## Proteins co-immunoprecipitated with JUN from human SAOS-2 osteosarcoma nuclear extracts

JUN is a component of the AP-1 transcription factor, which it forms by dimerizing with FOS, ATF and related bZIP proteins. JUN was immunoprecipitated from nuclear extracts of SAOS-2 osteosarcoma cells, which maintain telomeres by the ALT pathway. The same antibody was used on extracts from SAOS-2 cells in which JUN had been disrupted by CRISPR-Cas9, so that proteins recovered only when JUN is present can be told apart from background binders.

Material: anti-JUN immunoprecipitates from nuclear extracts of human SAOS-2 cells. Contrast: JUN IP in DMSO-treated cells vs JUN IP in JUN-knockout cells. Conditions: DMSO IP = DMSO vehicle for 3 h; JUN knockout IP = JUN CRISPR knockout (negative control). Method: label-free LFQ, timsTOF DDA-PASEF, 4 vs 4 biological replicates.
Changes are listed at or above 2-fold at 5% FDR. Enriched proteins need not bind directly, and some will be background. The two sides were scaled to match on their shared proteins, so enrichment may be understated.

Of 271 proteins compared, 59 were enriched.

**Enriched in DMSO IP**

| gene | protein name | fold |
| --- | --- | --- |
| SSBP1 | Single-stranded DNA-binding protein, mitochondrial | 260× |
| EMD | Emerin | 160× |
| IMMT | MICOS complex subunit MIC60 | 130× |
| COP1 | E3 ubiquitin-protein ligase COP1 | 83× |
| CREB5 | Cyclic AMP-responsive element-binding protein 5 | 55× |
| FOSL1 | Fos-related antigen 1 | 43× |
| RPA1 | Replication protein A 70 kDa DNA-binding subunit | 41× |
| SMARCA5 | SWI/SNF-related matrix-associated actin-dependent regulator of chromatin subfamily A member 5 | 31× |
| H2BC13/H2BC14/H2BC15/… | Histone H2B type 1-L | 29× |
| H2AC14/H2AC12/H2AJ/… | Histone H2A type 1-J | 24× |
| ATAD3A | ATPase family AAA domain-containing protein 3A | 17× |
| VDAC3 | Non-selective voltage-gated ion channel VDAC3 | 16× |
| XRCC5 | X-ray repair cross-complementing protein 5 | 14× |
| XRCC6 | X-ray repair cross-complementing protein 6 | 14× |
| ATF2 | Cyclic AMP-dependent transcription factor ATF-2 | 14× |
| H4C1 | Histone H4 | 13× |
| ADAR | Double-stranded RNA-specific adenosine deaminase | 12× |
| NUMA1 | Nuclear mitotic apparatus protein 1 | 11× |
| VDAC2 | Non-selective voltage-gated ion channel VDAC2 | 10× |
| JDP2 | Jun dimerization protein 2 | 8.8× |
| VDAC1 | Non-selective voltage-gated ion channel VDAC1 | 8.7× |
| ATF7 | Cyclic AMP-dependent transcription factor ATF-7 | 8.5× |
| H1-5 | Histone H1.5 | 8.2× |
| JUN | Transcription factor Jun | 7.4× |
| CBFB | Core-binding factor subunit beta | 6.7× |
| ATF3 | Cyclic AMP-dependent transcription factor ATF-3 | 6.6× |
| FOSL2 | Fos-related antigen 2 | 6.6× |
| PGAM5 | Serine/threonine-protein phosphatase PGAM5, mitochondrial | 4.5× |
| H3-3A/H3-4/H3-5 | Histone H3.3 | 4× |
| MVP | Major vault protein | 3.8× |
| EIF4A3 | Eukaryotic initiation factor 4A-III | 3.6× |
| ERH | Enhancer of rudimentary homolog | 3.1× |
| ALPL | Alkaline phosphatase, tissue-nonspecific isozyme | 3× |
| H1-2/H1-4/H1-3 | Histone H1.2 | 2.9× |
| RALY | RNA-binding protein Raly | 2.8× |
| HNRNPC | Heterogeneous nuclear ribonucleoproteins C1/C2 | 2.6× |
| RPLP0/RPLP0P6 | Large ribosomal subunit protein uL10 | 2.5× |

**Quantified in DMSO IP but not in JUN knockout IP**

| gene | description | replicates detected |
| --- | --- | --- |
| BANF1 | Barrier-to-autointegration factor | 4/4 |
| CHMP1A | Charged multivesicular body protein 1a | 4/4 |
| SAMM50 | Sorting and assembly machinery component 50 homolog | 4/4 |
| MTX2 | Metaxin-2 | 4/4 |
| HCFC2 | Host cell factor 2 | 4/4 |
| CEBPB | CCAAT/enhancer-binding protein beta | 4/4 |
| RUNX2 | RUNX family transcription factor 2 | 4/4 |
| SUPT16H | FACT complex subunit SPT16 | 4/4 |
| ATAD3B | ATPase family AAA domain-containing protein 3B | 4/4 |
| PARP2 | Poly [ADP-ribose] polymerase 2 | 4/4 |
| RPA3 | Replication protein A 14 kDa subunit | 4/4 |
| HMG20A | High mobility group protein 20A | 4/4 |
| STK40 | Serine/threonine-protein kinase 40 | 4/4 |
| SMARCA1 | SWI/SNF-related matrix-associated actin-dependent regulator of chromatin subfamily A member 1 | 4/4 |
| PHF14 | PHD finger protein 14 | 4/4 |
| BAZ1B | Tyrosine-protein kinase BAZ1B | 4/4 |
| XRCC1 | DNA repair protein XRCC1 | 4/4 |
| FOS | Protein c-Fos | 4/4 |
| ASH2L | Set1/Ash2 histone methyltransferase complex subunit ASH2 | 4/4 |
| GPC4 | Glypican-4 | 4/4 |
| RBBP5 | Retinoblastoma-binding protein 5 | 4/4 |
| THY1 | Thy-1 membrane glycoprotein | 4/4 |

Known dimerization partners of JUN are enriched in the presence of JUN, including FOSL1, FOSL2, ATF2, ATF3, ATF7, JDP2, CREB5 and CEBPB. Several DNA repair and replication proteins (RPA1, RPA3, XRCC5, XRCC6, PARP2, SMARCA5) and the osteoblast transcription factor RUNX2 are also enriched, together with core histones.